Title: Protein content of epididymal white adipose tissue from chow-fed adult mice (rows 1–346 of 2076)

Epididymal white adipose tissue is the main visceral fat depot in male mice and is widely used to study how obesity affects fat tissue. These samples come from lean adult mice kept on a standard chow diet. They served as the healthy reference in a study of high-fat-diet-induced obesity and of a later intervention that combined a nutritional change with exercise.

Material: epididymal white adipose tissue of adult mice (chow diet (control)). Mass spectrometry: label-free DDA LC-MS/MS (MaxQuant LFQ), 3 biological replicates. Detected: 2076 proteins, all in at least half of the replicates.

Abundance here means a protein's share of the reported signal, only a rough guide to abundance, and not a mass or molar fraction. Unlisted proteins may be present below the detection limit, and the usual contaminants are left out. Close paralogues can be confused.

Rank	Gene	Protein name	Share (%)
1	Alb	Albumin	11
2	Ca3	Carbonic anhydrase 3	3.9
3	Fabp4	Fatty acid-binding protein, adipocyte	2.5
4	Tf	Serotransferrin	2.4
5	Hba	Hemoglobin subunit alpha	2.4
6	Vim	Vimentin	2.1
7	Hbb-b1	Hemoglobin subunit beta-1	1.7
8	Cavin1	Caveolae-associated protein 1	1.7
9	Anxa2	Annexin A2	1.5
10	Actb	Actin, cytoplasmic 1	1.3
11	Aldoa	Fructose-bisphosphate aldolase A	1.1
12	Apoa1	Apolipoprotein A-I	1
13	Tkt	Transketolase	0.98
14	Eno1	Alpha-enolase	0.89
15	Ces1d	Carboxylesterase 1D	0.74
16	Aoc3	Amine oxidase [copper-containing] 3	0.73
17	Ppia	Peptidyl-prolyl cis-trans isomerase A	0.71
18	Lgals1	Galectin-1	0.69
19	Anxa6	Annexin A6	0.65
20	Serpina1d	Alpha-1-antitrypsin 1-4	0.61
21	Anxa1	Annexin A1	0.58
22	Hspa8	Heat shock cognate 71 kDa protein	0.57
23	Ehd2	EH domain-containing protein 2	0.57
24	Dbi	Acyl-CoA-binding protein	0.55
25	Fasn	Fatty acid synthase	0.53
26	Pc	Pyruvate carboxylase, mitochondrial	0.53
27	Sncg	Gamma-synuclein	0.51
28	Atp5f1b	ATP synthase F(1) complex catalytic subunit beta, mitochondrial	0.51
29	Cat	Catalase	0.49
30	Hspa5	Endoplasmic reticulum chaperone BiP	0.49
31	Msn	Moesin	0.47
32	Ywhag	14-3-3 protein gamma	0.47
33	Gapdh	Glyceraldehyde-3-phosphate dehydrogenase	0.47
34	Mdh2	Malate dehydrogenase, mitochondrial	0.47
35	Pzp	Pregnancy zone protein	0.45
36	Serpina3k	Serine protease inhibitor A3K	0.45
37	P4hb	Protein disulfide-isomerase	0.45
38	Eef1a1	Elongation factor 1-alpha 1	0.44
39	Anxa5	Annexin A5	0.43
40	Tubb4b/Tubb4a	Tubulin beta-4B chain	0.42
41	Tpi1	Triosephosphate isomerase	0.41
42	Hpx	Hemopexin	0.39
43	Atp5f1a	ATP synthase F(1) complex subunit alpha, mitochondrial	0.39
44	Mdh1	Malate dehydrogenase, cytoplasmic	0.38
45	Plin1	Perilipin-1	0.37
46	H1-2	Histone H1.2	0.36
47	Ahsg	Alpha-2-HS-glycoprotein	0.36
48	Pdia3	Protein disulfide-isomerase A3	0.35
49	Mug1	Murinoglobulin-1	0.35
50	Cavin3	Caveolae-associated protein 3	0.35
51	Aco2	Aconitate hydratase, mitochondrial	0.35
52	Cyb5a	Cytochrome b5	0.34
53	Pgam1	Phosphoglycerate mutase 1	0.32
54	Pkm	Pyruvate kinase PKM	0.32
55	Gc	Vitamin D-binding protein	0.32
56	Hadh	Hydroxyacyl-coenzyme A dehydrogenase, mitochondrial	0.31
57	Cavin2	Caveolae-associated protein 2	0.3
58	Aldh2	Aldehyde dehydrogenase, mitochondrial	0.3
59	Gpd1	Glycerol-3-phosphate dehydrogenase [NAD(+)], cytoplasmic	0.3
60	Tuba1b	Tubulin alpha-1B chain	0.3
61	Gsn	Gelsolin	0.28
62	Cd36	Platelet glycoprotein 4	0.28
63	Prdx1	Peroxiredoxin-1	0.27
64	Aldh6a1	Methylmalonate-semialdehyde/malonate-semialdehyde dehydrogenase [acylating], mitochondrial	0.27
65	Gstm1	Glutathione S-transferase Mu 1	0.27
66	Glul	Glutamine synthetase	0.26
67	Pgk1	Phosphoglycerate kinase 1	0.26
68	Ywhab	14-3-3 protein beta/alpha	0.26
69	Serpina1a	Alpha-1-antitrypsin 1-1	0.26
70	Calr	Calreticulin	0.25
71	Hspd1	60 kDa heat shock protein, mitochondrial	0.25
72	Acadl	Long-chain specific acyl-CoA dehydrogenase, mitochondrial	0.25
73	Vcp	Transitional endoplasmic reticulum ATPase	0.24
74	Ldha	L-lactate dehydrogenase A chain	0.24
75	Taldo1	Transaldolase	0.24
76	S100a10	Protein S100-A10	0.23
77	Cfl1	Cofilin-1	0.23
78	Idh1	Isocitrate dehydrogenase [NADP] cytoplasmic	0.23
79	C3	Complement C3	0.23
80	Etfb	Electron transfer flavoprotein subunit beta	0.23
81	S100a11	Protein S100-A11	0.22
82	Dld	Dihydrolipoyl dehydrogenase, mitochondrial	0.22
83	Hsp90b1	Endoplasmin	0.21
84	Apoa4	Apolipoprotein A-IV	0.21
85	Plin4	Perilipin-4	0.21
86	Glud1	Glutamate dehydrogenase 1, mitochondrial	0.21
87	Acsl1	Long-chain-fatty-acid--CoA ligase 1	0.21
88	Acadm	Medium-chain specific acyl-CoA dehydrogenase, mitochondrial	0.2
89	Hnrnpa2b1	Heterogeneous nuclear ribonucleoproteins A2/B1	0.2
90	Phgdh	D-3-phosphoglycerate dehydrogenase	0.2
91	Igkc	Immunoglobulin kappa constant	0.19
92	Kng1	Kininogen-1	0.19
93	Fga	Fibrinogen alpha chain	0.19
94	Plg	Plasminogen	0.18
95	Fabp5	Fatty acid-binding protein 5	0.18
96	Tpm2	Tropomyosin beta chain	0.18
97	Ttr	Transthyretin	0.18
98	Calm3/Calm2/Calm1	Calmodulin-3	0.18
99	Pfn1	Profilin-1	0.18
100	Acat1	Acetyl-CoA acetyltransferase, mitochondrial	0.18
101	Fgg	Fibrinogen gamma chain	0.18
102	Hsd17b4	Peroxisomal multifunctional enzyme type 2	0.18
103	Me1	NADP-dependent malic enzyme	0.18
104	Akr1b1	Aldo-keto reductase family 1 member B1	0.17
105	Eef2	Elongation factor 2	0.17
106	Dcn	Decorin	0.17
107	Pgd	6-phosphogluconate dehydrogenase, decarboxylating	0.17
108	Vcl	Vinculin	0.17
109	Nme2	Nucleoside diphosphate kinase B	0.17
110	Etfa	Electron transfer flavoprotein subunit alpha, mitochondrial	0.17
111	Arhgdia	Rho GDP-dissociation inhibitor 1	0.17
112	Hsp90ab1	Heat shock protein HSP 90-beta	0.17
113	Apoe	Apolipoprotein E	0.17
114	Mgll	Monoglyceride lipase	0.16
115	Prdx5	Peroxiredoxin-5, mitochondrial	0.16
116	Sptan1	Spectrin alpha chain, non-erythrocytic 1	0.16
117	Selenbp1/Selenbp2	Methanethiol oxidase	0.16
118	Prdx2	Peroxiredoxin-2	0.16
119	Serpinh1	Serpin H1	0.15
120	Sod1	Superoxide dismutase [Cu-Zn]	0.15
121	Hspa9	Stress-70 protein, mitochondrial	0.15
122	Apoa2	Apolipoprotein A-II	0.15
123	Ywhaz	14-3-3 protein zeta/delta	0.15
124	Akr1a1	Aldo-keto reductase family 1 member A1	0.15
125	Gpi	Glucose-6-phosphate isomerase	0.15
126	Ighm	Immunoglobulin heavy constant mu	0.15
127	Gsta3	Glutathione S-transferase A3	0.15
128	Sdha	Succinate dehydrogenase [ubiquinone] flavoprotein subunit, mitochondrial	0.15
129	Pdia4	Protein disulfide-isomerase A4	0.15
130	Lamc1	Laminin subunit gamma-1	0.14
131	Wdr1	WD repeat-containing protein 1	0.14
132	Aldh1l1	Cytosolic 10-formyltetrahydrofolate dehydrogenase	0.14
133	Oxct1	Succinyl-CoA:3-ketoacid coenzyme A transferase 1, mitochondrial	0.14
134	Pgm1	Phosphoglucomutase-1	0.14
135	G6pdx	Glucose-6-phosphate 1-dehydrogenase X	0.14
136	Gnb1	Guanine nucleotide-binding protein G(I)/G(S)/G(T) subunit beta-1	0.13
137	Prdx6	Peroxiredoxin-6	0.13
138	P01864	Ig gamma-2A chain C region secreted form	0.13
139	Dpysl2	Dihydropyrimidinase-related protein 2	0.13
140	Fgb	Fibrinogen beta chain	0.13
141	Tpm4	Tropomyosin alpha-4 chain	0.13
142	Gdi2	Rab GDP dissociation inhibitor beta	0.13
143	Serpina1e	Alpha-1-antitrypsin 1-5	0.13
144	Decr1	2,4-dienoyl-CoA reductase [(3E)-enoyl-CoA-producing], mitochondrial	0.13
145	Idh3a	Isocitrate dehydrogenase [NAD] subunit alpha, mitochondrial	0.12
146	Scp2	Sterol carrier protein 2	0.12
147	Park7	Parkinson disease protein 7 homolog	0.12
148	Ak2	Adenylate kinase 2, mitochondrial	0.12
149	Ces1c	Carboxylesterase 1C	0.12
150	Nid1	Nidogen-1	0.12
151	Sod3	Extracellular superoxide dismutase [Cu-Zn]	0.12
152	Hmgb1	High mobility group protein B1	0.12
153	Cav1	Caveolin-1	0.12
154	Ywhae	14-3-3 protein epsilon	0.12
155	Ca2	Carbonic anhydrase 2	0.12
156	Esyt1	Extended synaptotagmin-1	0.12
157	Sptbn1	Spectrin beta chain, non-erythrocytic 1	0.11
158	Gpx1	Glutathione peroxidase 1	0.11
159	Lipe	Hormone-sensitive lipase	0.11
160	Apoh	Beta-2-glycoprotein 1	0.11
161	Uqcrc2	Cytochrome b-c1 complex subunit 2, mitochondrial	0.11
162	Hspg2	Basement membrane-specific heparan sulfate proteoglycan core protein	0.11
163	Lama4	Laminin subunit alpha-4	0.11
164	Actn4	Alpha-actinin-4	0.11
165	Acly	ATP-citrate synthase	0.11
166	Blvrb	Flavin reductase (NADPH)	0.11
167	Uqcrc1	Cytochrome b-c1 complex subunit 1, mitochondrial	0.11
168	Echs1	Enoyl-CoA hydratase, mitochondrial	0.11
169	Gstz1	Maleylacetoacetate isomerase	0.11
170	Actc1	Actin, alpha cardiac muscle 1	0.11
171	Ighg2b	Immunoglobulin heavy constant gamma 2B	0.1
172	Ctsb	Cathepsin B	0.1
173	Crip1	Cysteine-rich protein 1	0.1
174	Por	NADPH--cytochrome P450 reductase	0.1
175	B2m	Beta-2-microglobulin	0.1
176	Pcca	Propionyl-CoA carboxylase alpha chain, mitochondrial	0.1
177	Septin7	Septin-7	0.098
178	Tln1	Talin-1	0.098
179	Myo1c	Unconventional myosin-Ic	0.097
180	Fh	Fumarate hydratase, mitochondrial	0.096
181	Hint1	Adenosine 5'-monophosphoramidase HINT1	0.096
182	Ces1f	Carboxylesterase 1F	0.095
183	Idh2	Isocitrate dehydrogenase [NADP], mitochondrial	0.094
184	Serpinc1	Antithrombin-III	0.094
185	Cox5a	Cytochrome c oxidase subunit 5A, mitochondrial	0.094
186	Ogdh	2-oxoglutarate dehydrogenase complex component E1	0.094
187	Cp	Ceruloplasmin	0.094
188	Ctsd	Cathepsin D	0.093
189	Aldh1a1	Aldehyde dehydrogenase 1A1	0.091
190	Lum	Lumican	0.091
191	Gatd3	Glutamine amidotransferase-like class 1 domain-containing protein 3, mitochondrial	0.09
192	Vdac1	Non-selective voltage-gated ion channel VDAC1	0.09
193	Epb41l2	Band 4.1-like protein 2	0.09
194	Nid2	Nidogen-2	0.089
195	Sod2	Superoxide dismutase [Mn], mitochondrial	0.089
196	Hspe1	10 kDa heat shock protein, mitochondrial	0.089
197	Ckb	Creatine kinase B-type	0.089
198	Cfd	Complement factor D	0.089
199	Fah	Fumarylacetoacetase	0.088
200	Suclg1	Succinate--CoA ligase [ADP/GDP-forming] subunit alpha, mitochondrial	0.087
201	Gstp1	Glutathione S-transferase P 1	0.087
202	Hadhb	Trifunctional enzyme subunit beta, mitochondrial	0.086
203	Xdh	Xanthine dehydrogenase/oxidase	0.085
204	Acads	Short-chain specific acyl-CoA dehydrogenase, mitochondrial	0.085
205	Lasp1	LIM and SH3 domain protein 1	0.084
206	Flna	Filamin-A	0.084
207	Hnrnpa3	Heterogeneous nuclear ribonucleoprotein A3	0.082
208	Pdha1	Pyruvate dehydrogenase E1 component subunit alpha, somatic form, mitochondrial	0.081
209	Septin2	Septin-2	0.08
210	Tpm3	Tropomyosin alpha-3 chain	0.08
211	Anxa3	Annexin A3	0.08
212	Serpina1b	Alpha-1-antitrypsin 1-2	0.08
213	Tpt1	Translationally-controlled tumor protein	0.078
214	Pygb	Glycogen phosphorylase, brain form	0.078
215	St13	Hsc70-interacting protein	0.078
216	Tagln	Transgelin	0.078
217	Ighg1	Ig gamma-1 chain C region secreted form	0.078
218	Cfh	Complement factor H	0.076
219	Fhl1	Four and a half LIM domains protein 1	0.076
220	Ivd	Isovaleryl-CoA dehydrogenase, mitochondrial	0.075
221	Adh5	Alcohol dehydrogenase class-3	0.075
222	Pebp1	Phosphatidylethanolamine-binding protein 1	0.074
223	Acaa2	3-ketoacyl-CoA thiolase, mitochondrial	0.074
224	Hsp90aa1	Heat shock protein HSP 90-alpha	0.074
225	Anxa4	Annexin A4	0.073
226	Immt	MICOS complex subunit Mic60	0.072
227	Acat2	Acetyl-CoA acetyltransferase, cytosolic	0.072
228	Myh9	Myosin-9	0.071
229	Psma6	Proteasome subunit alpha type-6	0.071
230	Adh1	Alcohol dehydrogenase 1	0.071
231	Cltc	Clathrin heavy chain 1	0.071
232	Retn	Resistin	0.069
233	Q91V76	Ester hydrolase C11orf54 homolog	0.069
234	Cfb	Complement factor B	0.069
235	Ehd1	EH domain-containing protein 1	0.069
236	Hebp1	Heme-binding protein 1	0.068
237	Ddt	D-dopachrome decarboxylase	0.067
238	P03987	Ig gamma-3 chain C region	0.067
239	Atp5po	ATP synthase peripheral stalk subunit OSCP, mitochondrial	0.067
240	Cox6b1	Cytochrome c oxidase subunit 6B1	0.066
241	Ca1	Carbonic anhydrase 1	0.066
242	Hadha	Trifunctional enzyme subunit alpha, mitochondrial	0.066
243	Lamb1	Laminin subunit beta-1	0.066
244	Capza2	F-actin-capping protein subunit alpha-2	0.066
245	Apmap	Adipocyte plasma membrane-associated protein	0.065
246	Cap1	Adenylyl cyclase-associated protein 1	0.065
247	Atox1	Copper transport protein ATOX1	0.065
248	Cox4i1	Cytochrome c oxidase subunit 4 isoform 1, mitochondrial	0.064
249	Cmbl	Carboxymethylenebutenolidase homolog	0.064
250	Mccc2	Methylcrotonoyl-CoA carboxylase beta chain, mitochondrial	0.063
251	Hspb1	Heat shock protein beta-1	0.063
252	Prelp	Prolargin	0.063
253	Psma3	Proteasome subunit alpha type-3	0.063
254	Ech1	Delta(3,5)-Delta(2,4)-dienoyl-CoA isomerase, mitochondrial	0.062
255	Ephx2	Bifunctional epoxide hydrolase 2	0.062
256	Eef1d	Elongation factor 1-delta	0.062
257	Cox5b	Cytochrome c oxidase subunit 5B, mitochondrial	0.062
258	Prkar2b	cAMP-dependent protein kinase type II-beta regulatory subunit	0.062
259	Cycs	Cytochrome c, somatic	0.062
260	Lrp1	Prolow-density lipoprotein receptor-related protein 1	0.062
261	Glo1	Lactoylglutathione lyase	0.061
262	Esd	S-formylglutathione hydrolase	0.061
263	Uqcrh	Cytochrome b-c1 complex subunit 6, mitochondrial	0.061
264	Rpsa	Small ribosomal subunit protein uS2	0.061
265	Mcam	Cell surface glycoprotein MUC18	0.06
266	Rhoa	Transforming protein RhoA	0.06
267	Afm	Afamin	0.059
268	Cndp2	Cytosolic non-specific dipeptidase	0.059
269	Got2	Aspartate aminotransferase, mitochondrial	0.058
270	Ppa1	Inorganic pyrophosphatase	0.058
271	Ncl	Nucleolin	0.057
272	H1-0	Histone H1.0	0.057
273	Pdia6	Protein disulfide-isomerase A6	0.056
274	Gpt	Alanine aminotransferase 1	0.056
275	Cbr1	Carbonyl reductase [NADPH] 1	0.056
276	Tpm1	Tropomyosin alpha-1 chain	0.055
277	F13a1	Coagulation factor XIII A chain	0.055
278	Atp5f1c	ATP synthase F(1) complex subunit gamma, mitochondrial	0.055
279	Sdhb	Succinate dehydrogenase [ubiquinone] iron-sulfur subunit, mitochondrial	0.055
280	Psma1	Proteasome subunit alpha type-1	0.055
281	Gnb2	Guanine nucleotide-binding protein G(I)/G(S)/G(T) subunit beta-2	0.054
282	Dstn	Destrin	0.054
283	Cs	Citrate synthase, mitochondrial	0.054
284	Bcap31	B-cell receptor-associated protein 31	0.054
285	Eci1	Enoyl-CoA delta isomerase 1, mitochondrial	0.054
286	Ganab	Neutral alpha-glucosidase AB	0.053
287	Pccb	Propionyl-CoA carboxylase beta chain, mitochondrial	0.053
288	H1-4	Histone H1.4	0.053
289	Psma7	Proteasome subunit alpha type-7	0.053
290	Tubb5	Tubulin beta-5 chain	0.052
291	Hnrnpk	Heterogeneous nuclear ribonucleoprotein K	0.052
292	Rrbp1	Ribosome-binding protein 1	0.052
293	Ak3	GTP:AMP phosphotransferase AK3, mitochondrial	0.052
294	Ndufa8	NADH dehydrogenase [ubiquinone] 1 alpha subcomplex subunit 8	0.052
295	Sorbs1	Sorbin and SH3 domain-containing protein 1	0.052
296	Ywhaq	14-3-3 protein theta	0.052
297	Adk	Adenosine kinase	0.052
298	Rps19	Small ribosomal subunit protein eS19	0.052
299	Bpgm	Bisphosphoglycerate mutase	0.051
300	Ptms	Parathymosin	0.051
301	Actr3	Actin-related protein 3	0.051
302	Rbp4	Retinol-binding protein 4	0.051
303	Myl6	Myosin light polypeptide 6	0.05
304	Atp5pd	ATP synthase peripheral stalk subunit d, mitochondrial	0.05
305	Aco1	Cytoplasmic aconitate hydratase	0.05
306	Uba1	Ubiquitin-like modifier-activating enzyme 1	0.049
307	Cmpk1	UMP-CMP kinase	0.049
308	H6pd	GDH/6PGL endoplasmic bifunctional protein	0.048
309	Qdpr	Dihydropteridine reductase	0.048
310	H2bc4/H2bc9/H2bc7/…	Histone H2B type 1-C/E/G	0.048
311	Acox1	Peroxisomal acyl-coenzyme A oxidase 1	0.048
312	Tagln2	Transgelin-2	0.048
313	Gnai2	Guanine nucleotide-binding protein G(i) subunit alpha-2	0.047
314	Ahcy	Adenosylhomocysteinase	0.047
315	Atic	Bifunctional purine biosynthesis protein ATIC	0.047
316	Uqcrb	Cytochrome b-c1 complex subunit 7	0.046
317	Rpl6	Large ribosomal subunit protein eL6	0.046
318	Nucb1	Nucleobindin-1	0.046
319	Eif4a1	Eukaryotic initiation factor 4A-I	0.046
320	Mccc1	Methylcrotonoyl-CoA carboxylase subunit alpha, mitochondrial	0.046
321	Slc25a5	ADP/ATP translocase 2	0.045
322	Csrp1	Cysteine and glycine-rich protein 1	0.045
323	Ppib	Peptidyl-prolyl cis-trans isomerase B	0.045
324	Hspa4	Heat shock 70 kDa protein 4	0.044
325	Clta	Clathrin light chain A	0.044
326	Coro1b	Coronin-1B	0.044
327	Prkcsh	Glucosidase 2 subunit beta	0.044
328	Rps7	Small ribosomal subunit protein eS7	0.044
329	Arpc1b	Actin-related protein 2/3 complex subunit 1B	0.044
330	Rpl4	Large ribosomal subunit protein uL4	0.043
331	Lap3	Cytosol aminopeptidase	0.043
332	Mgst1	Microsomal glutathione S-transferase 1	0.043
333	Crip2	Cysteine-rich protein 2	0.043
334	Csad	Cysteine sulfinic acid decarboxylase	0.042
335	Gda	Guanine deaminase	0.042
336	Chchd3	MICOS complex subunit Mic19	0.042
337	Cyb5r3	NADH-cytochrome b5 reductase 3	0.042
338	Hnrnpu	Heterogeneous nuclear ribonucleoprotein U	0.042
339	Ca5b	Carbonic anhydrase 5B, mitochondrial	0.041
340	Fkbp1a	Peptidyl-prolyl cis-trans isomerase FKBP1A	0.041
341	Stip1	Stress-induced-phosphoprotein 1	0.041
342	Rsu1	Ras suppressor protein 1	0.041
343	Psat1	Phosphoserine aminotransferase	0.041
344	Oat	Ornithine aminotransferase, mitochondrial	0.041
345	Pdhb	Pyruvate dehydrogenase E1 component subunit beta, mitochondrial	0.041
346	Txn	Thioredoxin	0.041

Adipocyte proteins rank high, including the fatty acid carrier Fabp4, carbonic anhydrase 3, the lipid-droplet coat protein perilipin-1 and the caveolar proteins Cavin1 and Ehd2. Enzymes of fat synthesis are also prominent, such as fatty acid synthase and pyruvate carboxylase. Albumin, serotransferrin and other plasma proteins are abundant, as is red-cell hemoglobin. This reflects the blood and interstitial fluid held in the fat pad rather than adipocyte content. Values are each protein's share of total measured intensity, not absolute amounts.